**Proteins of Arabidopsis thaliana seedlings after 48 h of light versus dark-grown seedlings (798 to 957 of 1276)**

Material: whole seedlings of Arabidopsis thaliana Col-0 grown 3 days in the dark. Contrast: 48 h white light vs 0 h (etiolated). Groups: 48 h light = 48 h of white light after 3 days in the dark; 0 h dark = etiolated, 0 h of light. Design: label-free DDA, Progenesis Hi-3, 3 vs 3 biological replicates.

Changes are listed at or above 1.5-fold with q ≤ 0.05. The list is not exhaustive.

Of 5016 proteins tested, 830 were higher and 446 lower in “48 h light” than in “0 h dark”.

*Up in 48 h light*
- FACT Fatty alcohol:caffeoyl-CoA acyltransferase [Q9FFQ7]; 3.7×, 3/3 agree
- At1g72640 At1g72640 [AT1G72640]; 3.7×, 3/3 agree
- FER3 Ferritin-3, chloroplastic [Q9LYN2]; 3.7×, 3/3 agree
- CYP28 Peptidyl-prolyl cis-trans isomerase CYP28, chloroplastic [O65220]; 3.7×, 3/3 agree
- RPL18 Large ribosomal subunit protein uL18c [Q9SX68]; 3.7×, 3/3 agree
- At2g43945 Cysteine sulfinate desulfinase/cysteine desulfurase and related enzymes [AT2G43945]; 3.7×, 3/3 agree
- FLN1 Fructokinase-like 1, chloroplastic [Q9M394]; 3.7×, 3/3 agree
- GLO2 Glycolate oxidase 2 [Q9LRS0]; 3.7×, 3/3 agree
- GET3D ATPase GET3D, chloroplastic [Q6DYE4]; 3.7×, 3/3 agree
- AT3G63160.1; 3.7×, 3/3 agree
- GGPPS1/At3g14510/At3g32040 Heterodimeric geranylgeranyl pyrophosphate synthase large subunit 1, chloroplastic [P34802]; 3.6×, 3/3 agree
- ACO4 1-aminocyclopropane-1-carboxylate oxidase 4 [Q06588]; 3.6×, 3/3 agree
- RPL9 Large ribosomal subunit protein bL9c [P25864]; 3.6×, 3/3 agree
- At3g09050 8-amino-7-oxononanoate synthase [AT3G09050]; 3.6×, 3/3 agree
- ACR11 ACT domain-containing protein ACR11 [Q9FZ47]; 3.6×, 3/3 agree
- IMPL1 Phosphatase IMPL1, chloroplastic [Q94F00]; 3.6×, 3/3 agree
- REC2 Protein REDUCED CHLOROPLAST COVERAGE 2 [F4JKH6]; 3.6×, 3/3 agree
- GATB Glutamyl-tRNA(Gln) amidotransferase subunit B, chloroplastic/mitochondrial [Q9FV81]; 3.6×, 3/3 agree
- GSA2 Glutamate-1-semialdehyde 2,1-aminomutase 2, chloroplastic [Q42522]; 3.6×, 3/3 agree
- ACA10 Calcium-transporting ATPase 10, plasma membrane-type [Q9SZR1]; 3.6×, 3/3 agree
- At1g60990 Putative transferase At1g60990, chloroplastic [Q681Y3]; 3.6×, 3/3 agree
- RPS9 Small ribosomal subunit protein uS9c [Q9XJ27]; 3.6×, 3/3 agree
- PMD1 Peroxisomal and mitochondrial division factor 1 [Q9LXR8]; 3.6×, 3/3 agree
- RPS1 Small ribosomal subunit protein bS1c [Q93VC7]; 3.6×, 3/3 agree
- At2g36290 Alpha/beta-Hydrolases superfamily protein [AT2G36290]; 3.5×, 3/3 agree
- PER32 Peroxidase 32 [Q9LHB9]; 3.5×, 3/3 agree
- SKL1 Probable inactive shikimate kinase like 1, chloroplastic [Q9LW20]; 3.5×, 3/3 agree
- VTE3 2-methyl-6-phytyl-1,4-hydroquinone methyltransferase, chloroplastic [Q9LY74]; 3.5×, 3/3 agree
- GLDP1 Glycine dehydrogenase (decarboxylating) 1, mitochondrial [Q94B78]; 3.5×, 3/3 agree
- ISPF 2-C-methyl-D-erythritol 2,4-cyclodiphosphate synthase, chloroplastic [Q9CAK8]; 3.5×, 3/3 agree
- HCAR 7-hydroxymethyl chlorophyll a reductase, chloroplastic [Q8GS60]; 3.5×, 3/3 agree
- AT1G19740.1; 3.5×, 3/3 agree
- GSA1 Glutamate-1-semialdehyde 2,1-aminomutase 1, chloroplastic [P42799]; 3.5×, 3/3 agree
- GSTL2 Glutathione S-transferase L2, chloroplastic [Q9M2W2]; 3.5×, 3/3 agree
- At2g37660 Uncharacterized protein At2g37660, chloroplastic [O80934]; 3.5×, 3/3 agree
- UPP Uracil phosphoribosyltransferase, chloroplastic [Q9M336]; 3.5×, 3/3 agree
- PTAC14 Protein PLASTID TRANSCRIPTIONALLY ACTIVE 14 [Q84JF5]; 3.5×, 3/3 agree
- CP33 RNA-binding protein CP33, chloroplastic [Q39061]; 3.5×, 3/3 agree
- RPS13 Small ribosomal subunit protein uS13c [P42732]; 3.5×, 3/3 agree
- At1g54500 At1g54500/F20D21_31 [AT1G54500]; 3.4×, 3/3 agree
- MSRB1 Peptide methionine sulfoxide reductase B1, chloroplastic [Q9C8M2]; 3.4×, 3/3 agree
- CLPR3 ATP-dependent Clp protease proteolytic subunit-related protein 3, chloroplastic [Q8L770]; 3.4×, 3/3 agree
- At5g65840 Thioredoxin superfamily protein [AT5G65840]; 3.4×, 3/3 agree
- STR4 Rhodanese-like domain-containing protein 4, chloroplastic [Q9M158]; 3.4×, 3/3 agree
- At1g54780 UPF0603 protein At1g54780, chloroplastic [Q9ZVL6]; 3.4×, 3/3 agree
- GDCST Aminomethyltransferase, mitochondrial [O65396]; 3.4×, 3/3 agree
- SMC1 Structural maintenance of chromosomes protein 1 [Q6Q1P4]; 3.4×, 3/3 agree
- At2g20690 Riboflavin synthase [AT2G20690]; 3.4×, 3/3 agree
- At1g02475 Polyketide cyclase/dehydrase and lipid transport superfamily protein [AT1G02475]; 3.4×, 3/3 agree
- TGG1/TGG2 Myrosinase 1 [P37702]; 3.4×, 3/3 agree
- At5g24060 Pentatricopeptide repeat (PPR) superfamily protein [AT5G24060]; 3.4×, 3/3 agree
- G6PD5 Glucose-6-phosphate 1-dehydrogenase 5, cytoplasmic [Q9LK23]; 3.4×, 3/3 agree
- At5g03370 acylphosphatase [AT5G03370]; 3.4×, 3/3 agree
- PETs Polyprotein of EF-Ts, chloroplastic [Q9SZD6]; 3.4×, 3/3 agree
- GLYR2 Glyoxylate/succinic semialdehyde reductase 2, chloroplastic [F4I907]; 3.4×, 3/3 agree
- ATP1 Probable pterin-4-alpha-carbinolamine dehydratase, chloroplastic [Q9LU63]; 3.4×, 3/3 agree
- NDC1 Alternative NAD(P)H-ubiquinone oxidoreductase C1, chloroplastic/mitochondrial [Q8GXR9]; 3.4×, 3/3 agree
- RPS17 Small ribosomal subunit protein uS17c [P16180]; 3.3×, 3/3 agree
- GATA Glutamyl-tRNA(Gln) amidotransferase subunit A, chloroplastic/mitochondrial [Q9LI77]; 3.3×, 3/3 agree
- AT4G39960.1; 3.3×, 3/3 agree
- AAE13 Malonate--CoA ligase [Q8H151]; 3.3×, 3/3 agree
- FTSH8 ATP-dependent zinc metalloprotease FTSH 8, chloroplastic [Q8W585]; 3.3×, 3/3 agree
- CPN60A1 Chaperonin 60 subunit alpha 1, chloroplastic [P21238]; 3.3×, 3/3 agree
- At4g30620 Nucleoid-associated protein At4g30620, chloroplastic [Q9M098]; 3.3×, 3/3 agree
- PTAC5 Protein disulfide isomerase pTAC5, chloroplastic [A1A6M1]; 3.3×, 3/3 agree
- At3g56290 GATA-type transcription activator N-terminal domain-containing protein [AT3G56290]; 3.3×, 3/3 agree
- OVA7 Serine--tRNA ligase, chloroplastic/mitochondrial [Q8RWT8]; 3.3×, 3/3 agree
- At5g45170 Haloacid dehalogenase-like hydrolase (HAD) superfamily protein [AT5G45170]; 3.3×, 3/3 agree
- At4g31530 NAD(P)-binding domain-containing protein [AT4G31530]; 3.3×, 3/3 agree
- TIG Trigger factor-like protein TIG, Chloroplastic [Q8S9L5]; 3.3×, 3/3 agree
- At5g05200 Uncharacterized aarF domain-containing protein kinase At5g05200, chloroplastic [Q9ASX5]; 3.3×, 3/3 agree
- PPD4 PsbP domain-containing protein 4, chloroplastic [O49292]; 3.2×, 3/3 agree
- ABCI8/ABCI9 Iron-sulfur cluster assembly SufBD family protein ABCI8, chloroplastic [Q9ZS97]; 3.2×, 3/3 agree
- NTRC NADPH-dependent thioredoxin reductase 3 [O22229]; 3.2×, 3/3 agree
- At1g04420 Aldo/keto reducatase family protein [AT1G04420]; 3.2×, 3/3 agree
- FLU Protein FLUORESCENT IN BLUE LIGHT, chloroplastic [Q940U6]; 3.2×, 3/3 agree
- CAO Signal recognition particle 43 kDa protein, chloroplastic [O22265]; 3.2×, 3/3 agree
- ATAB2 Protein TAB2 homolog, chloroplastic [Q9SFB3]; 3.2×, 3/3 agree
- MFP1 MAR-binding filament-like protein 1 [Q9LW85]; 3.2×, 3/3 agree
- HP30-2 Chloroplastic import inner membrane translocase subunit HP30-2 [Q9FLT9]; 3.2×, 3/3 agree
- PPOX1 Protoporphyrinogen oxidase 1, chloroplastic [P55826]; 3.2×, 3/3 agree
- At1g33810 Uncharacterized protein [AT1G33810]; 3.2×, 3/3 agree
- CCD1 Carotenoid 9,10(9',10')-cleavage dioxygenase 1 [O65572]; 3.2×, 3/3 agree
- SHM2 Serine hydroxymethyltransferase 2, mitochondrial [Q94C74]; 3.2×, 3/3 agree
- HISN1A ATP phosphoribosyltransferase 1, chloroplastic [Q9S762]; 3.2×, 3/3 agree
- RPL35B/RPL35C/RPL35D Large ribosomal subunit protein uL29y [O80626]; 3.2×, 3/3 agree
- CSP41A Chloroplast stem-loop binding protein of 41 kDa a, chloroplastic [Q9LYA9]; 3.2×, 3/3 agree
- CCS Copper chaperone for superoxide dismutase, chloroplastic/cytosolic [Q9LD47]; 3.2×, 3/3 agree
- SYCO Cysteine--tRNA ligase, chloroplastic/mitochondrial [F4IPY2]; 3.2×, 3/3 agree
- At5g09995 Transmembrane protein [AT5G09995]; 3.2×, 3/3 agree
- IF3-4 Translation initiation factor IF3-4, chloroplastic [Q94B52]; 3.1×, 3/3 agree
- AT1G56050.1; 3.1×, 3/3 agree
- G6PD6 Glucose-6-phosphate 1-dehydrogenase 6, cytoplasmic [Q9FJI5]; 3.1×, 3/3 agree
- APXT L-ascorbate peroxidase T, chloroplastic [Q42593]; 3.1×, 3/3 agree
- PFP-BETA2 Pyrophosphate--fructose 6-phosphate 1-phosphotransferase subunit beta 2 [F4JGR5]; 3.1×, 3/3 agree
- AKHSDH2 Bifunctional aspartokinase/homoserine dehydrogenase 2, chloroplastic [O81852]; 3.1×, 3/3 agree
- SS1 Starch synthase 1, chloroplastic/amyloplastic [Q9FNF2]; 3.1×, 3/3 agree
- AT3G59870.1; 3.1×, 3/3 agree
- MLP423 MLP-like protein 423 [Q93VR4]; 3.1×, 3/3 agree
- GSTL3 Glutathione S-transferase L3 [Q9LZ06]; 3.1×, 3/3 agree
- XK1 D-ribulose kinase [Q8L794]; 3.1×, 3/3 agree
- At3g27390 Uncharacterized membrane protein At3g27390 [Q8GUM4]; 3.1×, 3/3 agree
- FTRC Ferredoxin-thioredoxin reductase catalytic chain, chloroplastic [Q9SJ89]; 3.1×, 3/3 agree
- KEA1 K(+) efflux antiporter 1, chloroplastic [Q9ZTZ7]; 3×, 3/3 agree
- At5g03900 Uncharacterized protein At5g03900, chloroplastic [Q8GW20]; 3×, 3/3 agree
- ASN2 Asparagine synthetase [glutamine-hydrolyzing] 2 [Q9LV77]; 3×, 3/3 agree
- At4g29400 Oxidoreductase/transition metal ion-binding protein (DUF3531) [AT4G29400]; 3×, 3/3 agree
- CP1 Calcium-binding protein CP1 [Q9FDX6]; 3×, 3/3 agree
- CPN60B2 Chaperonin 60 subunit beta 2, chloroplastic [Q9LJE4]; 3×, 3/3 agree
- CPN60B1 Chaperonin 60 subunit beta 1, chloroplastic [P21240]; 3×, 3/3 agree
- PPD2 PsbP domain-containing protein 2, chloroplastic [Q8VY52]; 3×, 3/3 agree
- CITRX Thioredoxin-like protein CITRX, chloroplastic [Q9M7X9]; 3×, 3/3 agree

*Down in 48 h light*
- PER56 Peroxidase 56 [Q9LXG3]; 1.7×, 3/3 agree
- At4g31340 Uncharacterized protein At4g31340 [AT4G31340]; 1.7×, 3/3 agree
- APA1 Aspartic proteinase A1 [O65390]; 1.6×, 3/3 agree
- ELF5A-2 Eukaryotic translation initiation factor 5A-2 [Q93VP3]; 1.6×, 3/3 agree
- At1g53070 Lectin-like protein At1g53070 [Q9LNN2]; 1.6×, 3/3 agree
- ERDJ3B DnaJ protein ERDJ3B [Q9LZK5]; 1.6×, 3/3 agree
- RABB1C Ras-related protein RABB1c [P92963]; 1.6×, 3/3 agree
- RABA1F Ras-related protein RABA1f [Q9FJH0]; 1.6×, 3/3 agree
- At3g07460 Transmembrane protein [AT3G07460]; 1.6×, 3/3 agree
- At1g65010 Putative WEB family protein At1g65010, chloroplastic [F4I8B9]; 1.6×, 3/3 agree
- RPN9A 26S proteasome non-ATPase regulatory subunit 13 homolog A [Q8RWF0]; 1.6×, 3/3 agree
- GAD1/GAD4/GAD3 Glutamate decarboxylase 1 [Q42521]; 1.6×, 3/3 agree
- At5g10780 ER membrane protein complex subunit 4 [AT5G10780]; 1.6×, 3/3 agree
- XTH4 Xyloglucan endotransglucosylase/hydrolase protein 4 [Q39099]; 1.6×, 3/3 agree
- ABCC1 ABC transporter C family member 1 [Q9C8G9]; 1.6×, 3/3 agree
- FLA9 Fasciclin-like arabinogalactan protein 9 [Q9ZWA8]; 1.6×, 3/3 agree
- AT1G34220.2; 1.6×, 3/3 agree
- At2g36580 Pyruvate kinase [AT2G36580]; 1.6×, 3/3 agree
- SPS1 Sucrose-phosphate synthase 1 [Q94BT0]; 1.6×, 3/3 agree
- PCK1 Phosphoenolpyruvate carboxykinase (ATP) 1 [Q9T074]; 1.6×, 3/3 agree
- PARP3 Protein ADP-ribosyltransferase PARP3 [Q9FK91]; 1.6×, 3/3 agree
- CCT6B T-complex protein 1 subunit zeta 2 [Q8L7N0]; 1.6×, 3/3 agree
- CCT6A T-complex protein 1 subunit zeta 1 [Q9M888]; 1.6×, 3/3 agree
- PRF1 Profilin-1 [Q42449]; 1.6×, 3/3 agree
- PMDH1 Malate dehydrogenase 1, peroxisomal [O82399]; 1.6×, 3/3 agree
- ACLB-2 ATP-citrate synthase beta chain protein 2 [Q9FGX1]; 1.6×, 3/3 agree
- At1g69460 Transmembrane emp24 domain-containing protein p24delta10 [Q8VY92]; 1.6×, 3/3 agree
- At2g44790 Uclacyanin-2 [O80517]; 1.6×, 3/3 agree
- RABA1B/RABA1I Ras-related protein RABA1b [Q39222]; 1.6×, 3/3 agree
- DGR2 Protein DUF642 L-GALACTONO-1,4-LACTONE-RESPONSIVE GENE 2 [Q94F20]; 1.6×, 3/3 agree
- TOL2 TOM1-like protein 2 [Q9LNC6]; 1.6×, 3/3 agree
- At5g22580 Stress-response A/B barrel domain-containing protein At5g22580 [Q9FK81]; 1.6×, 3/3 agree
- AAO4 Aldehyde oxidase 4 [Q7G191]; 1.6×, 3/3 agree
- CSE Caffeoylshikimate esterase [Q9C942]; 1.6×, 3/3 agree
- EPSIN1 Clathrin interactor EPSIN 1 [Q8VY07]; 1.6×, 3/3 agree
- At4g34450 Coatomer subunit gamma [Q0WW26]; 1.5×, 3/3 agree
- TIM9 Mitochondrial import inner membrane translocase subunit TIM9 [Q9XGX9]; 1.5×, 3/3 agree
- NSP5 Thiohydroximate-O-sulfate sulfur/sulfate-lyase (nitrile-forming) NSP5 [Q93XW5]; 1.5×, 3/3 agree
- FKBP15-1 Peptidyl-prolyl cis-trans isomerase FKBP15-1 [Q38935]; 1.5×, 3/3 agree
- PHOS32 Universal stress protein PHOS32 [Q8VYN9]; 1.5×, 3/3 agree
- UGD3 UDP-glucose 6-dehydrogenase 3 [Q9LF33]; 1.5×, 3/3 agree
- PFD1 Prefoldin subunit 1 [Q94AF7]; 1.5×, 3/3 agree
- At3g04780 PITH domain-containing protein At3g04780 [Q9SQZ9]; 1.5×, 3/3 agree
- PUX5 Plant UBX domain-containing protein 5 [Q7Y175]; 1.5×, 3/3 agree
- CPRD49 GDSL esterase/lipase CPRD49 [Q9SRM5]; 1.5×, 3/3 agree
- VPS20.1 Vacuolar protein sorting-associated protein 20 homolog 1 [Q8GXN6]; 1.5×, 3/3 agree
- VHA-G2 V-type proton ATPase subunit G2 [O82629]; 1.5×, 3/3 agree
- ENO3 Cytosolic enolase 3 [Q9ZW34]; 1.5×, 3/3 agree